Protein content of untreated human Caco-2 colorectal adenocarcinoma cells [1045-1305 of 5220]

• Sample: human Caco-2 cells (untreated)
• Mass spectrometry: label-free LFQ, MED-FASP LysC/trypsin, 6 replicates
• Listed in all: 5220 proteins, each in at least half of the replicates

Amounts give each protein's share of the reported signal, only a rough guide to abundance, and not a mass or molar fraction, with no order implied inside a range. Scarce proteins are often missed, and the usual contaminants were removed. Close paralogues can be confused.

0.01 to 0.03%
• AARS2 – Alanine--tRNA ligase, mitochondrial
• ABCE1 – ATP-binding cassette sub-family E member 1
• ACP1 – Low molecular weight phosphotyrosine protein phosphatase
• ACTR1B – Beta-centractin
• ACTR2 – Actin-related protein 2
• ADAM10 – Disintegrin and metalloproteinase domain-containing protein 10
• ADRM1 – Proteasomal ubiquitin receptor ADRM1
• AFDN – Afadin
• AKAP1 – A-kinase anchor protein 1, mitochondrial
• ALDH1B1 – Aldehyde dehydrogenase X, mitochondrial
• ALDOB – Fructose-bisphosphate aldolase B
• ANP32B – Acidic leucine-rich nuclear phosphoprotein 32 family member B
• AP2M1 – AP-2 complex subunit mu
• AP3D1 – AP-3 complex subunit delta-1
• API5 – Apoptosis inhibitor 5
• ARHGAP18 – Rho GTPase-activating protein 18
• ARID2 – AT-rich interactive domain-containing protein 2
• ARPC2 – Actin-related protein 2/3 complex subunit 2
• ARPC5 – Actin-related protein 2/3 complex subunit 5
• ASPH – Aspartyl/asparaginyl beta-hydroxylase
• ATOX1 – Copper transport protein ATOX1
• ATP1B3 – Sodium/potassium-transporting ATPase subunit beta-3
• ATP5PB – ATP synthase peripheral stalk subunit b, mitochondrial
• ATXN2L – Ataxin-2-like protein
• BAG6 – Large proline-rich protein BAG6
• BTF3 – Transcription factor BTF3
• CALU – Calumenin
• CAPN5 – Calpain-5
• CAPRIN1 – Caprin-1
• CCAR1 – Cell division cycle and apoptosis regulator protein 1
• CDC42 – Cell division control protein 42 homolog
• CDK1 – Cyclin-dependent kinase 1
• CDK5RAP3 – CDK5 regulatory subunit-associated protein 3
• CEP250 – Centrosome-associated protein CEP250
• CHCHD3 – MICOS complex subunit MIC19
• CHORDC1 – Cysteine and histidine-rich domain-containing protein 1
• CHTOP – Chromatin target of PRMT1 protein
• CLIC4 – Chloride intracellular channel protein 4
• CLPTM1 – Putative lipid scramblase CLPTM1
• CMAS – N-acylneuraminate cytidylyltransferase
• CMPK1 – UMP-CMP kinase
• CNPY2 – Canopy FGF signaling regulator 2
• COX6C – Cytochrome c oxidase subunit 6C
• COX7A2 – Cytochrome c oxidase subunit 7A2, mitochondrial
• CPPED1 – Serine/threonine-protein phosphatase CPPED1
• CPT2 – Carnitine O-palmitoyltransferase 2, mitochondrial
• CSRP1 – Cysteine and glycine-rich protein 1
• CXADR – Coxsackievirus and adenovirus receptor
• DARS2 – Aspartate--tRNA ligase, mitochondrial
• DBI – Acyl-CoA-binding protein
• DBN1 – Drebrin
• DCPS – m7GpppX diphosphatase
• DCTN1 – Dynactin subunit 1
• DDX27 – Probable ATP-dependent RNA helicase DDX27
• DKC1 – H/ACA ribonucleoprotein complex subunit DKC1
• DNAJB1 – DnaJ homolog subfamily B member 1
• DNAJC7 – DnaJ homolog subfamily C member 7
• ECI2 – Enoyl-CoA delta isomerase 2
• EIF2A – Eukaryotic translation initiation factor 2A
• EIF3M – Eukaryotic translation initiation factor 3 subunit M
• EIF4E – Eukaryotic translation initiation factor 4E
• ENO2 – Gamma-enolase
• ENSA – Alpha-endosulfine
• EPB41L2 – Band 4.1-like protein 2
• ERGIC3 – Endoplasmic reticulum-Golgi intermediate compartment protein 3
• ESYT1 – Extended synaptotagmin-1
• EWSR1 – RNA-binding protein EWS
• FAH – Fumarylacetoacetase
• FARSA – Phenylalanine--tRNA ligase alpha subunit
• FKBP4 – Peptidyl-prolyl cis-trans isomerase FKBP4
• FN3K – Fructosamine-3-kinase
• FTCD – Formimidoyltransferase-cyclodeaminase
• FXR1 – RNA-binding protein FXR1
• G3BP2 – Ras GTPase-activating protein-binding protein 2
• GARS1 – Glycine--tRNA ligase
• GBA1 – Lysosomal acid glucosylceramidase
• GDI1 – Rab GDP dissociation inhibitor alpha
• GLDC – Glycine dehydrogenase (decarboxylating), mitochondrial
• GMPS – GMP synthase [glutamine-hydrolyzing]
• GNB2 – Guanine nucleotide-binding protein G(I)/G(S)/G(T) subunit beta-2
• GOLIM4 – Golgi integral membrane protein 4
• GPC3 – Glypican-3
• GRPEL1 – GrpE protein homolog 1, mitochondrial
• HAAO – 3-hydroxyanthranilate 3,4-dioxygenase
• HLA-A – HLA class I histocompatibility antigen, A alpha chain
• HMGA2 – High mobility group protein HMGI-C
• HNRNPDL – Heterogeneous nuclear ribonucleoprotein D-like
• HNRNPF – Heterogeneous nuclear ribonucleoprotein F
• HOOK1 – Protein Hook homolog 1
• HPRT1 – Hypoxanthine-guanine phosphoribosyltransferase
• HSD17B11 – Estradiol 17-beta-dehydrogenase 11
• HSD17B14 – L-fucose dehydrogenase
• HSD17B2 – 17-beta-hydroxysteroid dehydrogenase type 2
• HTT – Huntingtin
• IDH3B – Isocitrate dehydrogenase [NAD] subunit beta, mitochondrial
• ITGAV – Integrin alpha-V
• ITPR3 – Inositol 1,4,5-trisphosphate-gated calcium channel ITPR3
• JPT2 – Jupiter microtubule associated homolog 2
• KBTBD11 – Kelch repeat and BTB domain-containing protein 11
• KIF13B – Kinesin-like protein KIF13B
• KPNA4 – Importin subunit alpha-3
• KTN1 – Kinectin
• LAMA5 – Laminin subunit alpha-5
• LGALS3BP – Galectin-3-binding protein
• LLGL2 – LLGL scribble cell polarity complex component 2
• LNPK – Endoplasmic reticulum junction formation protein lunapark
• LRP2 – Low-density lipoprotein receptor-related protein 2
• LRPAP1 – Alpha-2-macroglobulin receptor-associated protein
• LY75 – Lymphocyte antigen 75
• LYPLA1 – Acyl-protein thioesterase 1
• MACROD1 – ADP-ribose glycohydrolase MACROD1
• MAN2A1 – Alpha-mannosidase 2
• MAP7 – Ensconsin
• MARCKSL1 – MARCKS-related protein
• MARK2 – Serine/threonine-protein kinase MARK2
• MCCC1 – Methylcrotonoyl-CoA carboxylase subunit alpha, mitochondrial
• MCTS1/MCTS2 – Malignant T-cell-amplified sequence 1
• MESD – LRP chaperone MESD
• MGMT – Methylated-DNA--protein-cysteine methyltransferase
• MISP – Mitotic interactor and substrate of PLK1
• MLEC – Malectin
• MOB1A/MOB1B – MOB kinase activator 1A
• MYBBP1A – Myb-binding protein 1A
• MYO1A – Unconventional myosin-Ia
• MYO1C – Unconventional myosin-Ic
• NACA – Nascent polypeptide-associated complex subunit alpha
• NADSYN1 – Glutamine-dependent NAD(+) synthetase
• NAP1L4 – Nucleosome assembly protein 1-like 4
• NASP – Nuclear autoantigenic sperm protein
• NCLN – BOS complex subunit NCLN
• NDUFA13 – NADH dehydrogenase [ubiquinone] 1 alpha subcomplex subunit 13
• NDUFA2 – NADH dehydrogenase [ubiquinone] 1 alpha subcomplex subunit 2
• NDUFS3 – NADH dehydrogenase [ubiquinone] iron-sulfur protein 3, mitochondrial
• NOMO1 – BOS complex subunit NOMO1
• NOP2 – 28S rRNA (cytosine(4447)-C(5))-methyltransferase
• NPLOC4 – Nuclear protein localization protein 4 homolog
• NPNT – Nephronectin
• NSDHL – Sterol-4-alpha-carboxylate 3-dehydrogenase, decarboxylating
• NUCB1 – Nucleobindin-1
• NUDT21 – Cleavage and polyadenylation specificity factor subunit 5
• NUDT5 – ADP-sugar pyrophosphatase
• NUP155 – Nuclear pore complex protein Nup155
• NUTF2 – Nuclear transport factor 2
• OXSR1 – Serine/threonine-protein kinase OSR1
• PAFAH1B3 – Platelet-activating factor acetylhydrolase IB subunit alpha1
• PCCB – Propionyl-CoA carboxylase beta chain, mitochondrial
• PCMT1 – Protein-L-isoaspartate(D-aspartate) O-methyltransferase
• PCNA – Proliferating cell nuclear antigen
• PDCD5 – Programmed cell death protein 5
• PDHX – Pyruvate dehydrogenase protein X component, mitochondrial
• PDIA5 – Protein disulfide-isomerase A5
• PDK1 – [Pyruvate dehydrogenase (acetyl-transferring)] kinase isozyme 1, mitochondrial
• PDLIM1 – PDZ and LIM domain protein 1
• PDS5A – Sister chromatid cohesion protein PDS5 homolog A
• PGP – Glycerol-3-phosphate phosphatase
• PIGS – GPI-anchor transamidase component PIGS
• PKP4 – Plakophilin-4
• PLIN2 – Perilipin-2
• PMPCA – Mitochondrial-processing peptidase subunit alpha
• PMPCB – Mitochondrial-processing peptidase subunit beta
• PNPT1 – Polyribonucleotide nucleotidyltransferase 1, mitochondrial
• POLDIP2 – Polymerase delta-interacting protein 2
• POLR2B – DNA-directed RNA polymerase II subunit RPB2
• PPP2R2A – Serine/threonine-protein phosphatase 2A 55 kDa regulatory subunit B alpha isoform
• PRKAG1 – 5'-AMP-activated protein kinase subunit gamma-1
• PRPF6 – Pre-mRNA-processing factor 6
• PRRC1 – Protein PRRC1
• PRXL2A – Peroxiredoxin-like 2A
• PSMD10 – 26S proteasome non-ATPase regulatory subunit 10
• PTMA – Prothymosin alpha
• PTRHD1 – Putative peptidyl-tRNA hydrolase PTRHD1
• PTTG1IP – Pituitary tumor-transforming gene 1 protein-interacting protein
• PUF60 – Poly(U)-binding-splicing factor PUF60
• PURA – Transcriptional activator protein Pur-alpha
• QDPR – Dihydropteridine reductase
• RAB18 – Ras-related protein Rab-18
• RAB21 – Ras-related protein Rab-21
• RABGGTA – Geranylgeranyl transferase type-2 subunit alpha
• RAD50 – DNA repair protein RAD50
• RAVER1 – Ribonucleoprotein PTB-binding 1
• RBM39 – RNA-binding protein 39
• RBM47 – RNA-binding protein 47
• RNF114 – E3 ubiquitin-protein ligase RNF114
• ROCK2 – Rho-associated protein kinase 2
• RPA2 – Replication protein A 32 kDa subunit
• RPL21 – Large ribosomal subunit protein eL21
• RPL27 – Large ribosomal subunit protein eL27
• RPL34 – Large ribosomal subunit protein eL34
• RPS23 – Small ribosomal subunit protein uS12
• SAR1A – Small COPII coat GTPase SAR1A
• SART3 – Spliceosome associated factor 3, U4/U6 recycling protein
• SBDS – Ribosome maturation protein SBDS
• SCFD1 – Sec1 family domain-containing protein 1
• SCRN1 – Secernin-1
• SDHC – Succinate dehydrogenase cytochrome b560 subunit, mitochondrial
• SEC61B – Protein transport protein Sec61 subunit beta
• SEC63 – Translocation protein SEC63 homolog
• SH3GL1 – Endophilin-A2
• SHMT1 – Serine hydroxymethyltransferase, cytosolic
• SKP1 – S-phase kinase-associated protein 1
• SLC11A2 – Natural resistance-associated macrophage protein 2
• SLC16A1 – Monocarboxylate transporter 1
• SLC1A5 – Neutral amino acid transporter B(0)
• SLC25A20 – Mitochondrial carnitine/acylcarnitine carrier protein
• SLC30A1 – Proton-coupled zinc antiporter SLC30A1
• SLC37A4 – Glucose-6-phosphate exchanger SLC37A4
• SLIRP – SRA stem-loop-interacting RNA-binding protein, mitochondrial
• SMARCA5 – SWI/SNF-related matrix-associated actin-dependent regulator of chromatin subfamily A member 5
• SMIM1 – Small integral membrane protein 1
• SMS – Spermine synthase
• SNRPD2 – Small nuclear ribonucleoprotein Sm D2
• SNRPD3 – Small nuclear ribonucleoprotein Sm D3
• SNU13 – NHP2-like protein 1
• SNX12 – Sorting nexin-12
• SNX4 – Sorting nexin-4
• SORD – Sorbitol dehydrogenase
• SORL1 – Sortilin-related receptor
• SRPRA – Signal recognition particle receptor subunit alpha
• SRSF2 – Serine/arginine-rich splicing factor 2
• SRSF9 – Serine/arginine-rich splicing factor 9
• SSH3 – Protein phosphatase Slingshot homolog 3
• SSR1 – Translocon-associated protein subunit alpha
• ST14 – Suppressor of tumorigenicity 14 protein
• STAT1 – Signal transducer and activator of transcription 1-alpha/beta
• STAT3 – Signal transducer and activator of transcription 3
• STAT4 – Signal transducer and activator of transcription 4
• STRAP – Serine-threonine kinase receptor-associated protein
• STX7 – Syntaxin-7
• SUPT16H – FACT complex subunit SPT16
• SUPV3L1 – ATP-dependent RNA helicase SUPV3L1, mitochondrial
• SVIL – Supervillin
• SYNGR2 – Synaptogyrin-2
• TARS2 – Threonine--tRNA ligase, mitochondrial
• TBC1D9B – TBC1 domain family member 9B
• TES – Testin
• TICAM2/TMED7 – TIR domain-containing adapter molecule 2
• TJP1 – Tight junction protein 1
• TMEM141 – Transmembrane protein 141
• TMEM33 – Transmembrane protein 33
• TMOD3 – Tropomodulin-3
• TMX1 – Thioredoxin-related transmembrane protein 1
• TOMM34 – Mitochondrial import receptor subunit TOM34
• TRIM25 – E3 ubiquitin/ISG15 ligase TRIM25
• TTLL12 – Tubulin--tyrosine ligase-like protein 12
• TWF1 – Twinfilin-1
• U2AF1 – Splicing factor U2AF 35 kDa subunit
• UBA2 – SUMO-activating enzyme subunit 2
• UBA6 – Ubiquitin-like modifier-activating enzyme 6
• UBE2M – NEDD8-conjugating enzyme Ubc12
• UBXN4 – UBX domain-containing protein 4
• UGGT1 – UDP-glucose:glycoprotein glucosyltransferase 1
• UQCRB – Cytochrome b-c1 complex subunit 7
• USH1C – Harmonin
• USP24 – Ubiquitin carboxyl-terminal hydrolase 24
• USP47 – Ubiquitin carboxyl-terminal hydrolase 47
• UTRN – Utrophin
• XPNPEP2 – Xaa-Pro aminopeptidase 2
• XPO7 – Exportin-7
• XYLB – Xylulose kinase
• YAP1 – Transcriptional coactivator YAP1
• YWHAH – 14-3-3 protein eta